== TG O-20:1_20:1_20:1 ==

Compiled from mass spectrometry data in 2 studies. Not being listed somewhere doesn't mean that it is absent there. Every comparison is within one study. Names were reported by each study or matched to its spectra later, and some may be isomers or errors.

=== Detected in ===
- ear skin (Mus musculus): 1 study
- liver (Mus musculus): 1 study
- liver tumor (Mus musculus): 1 study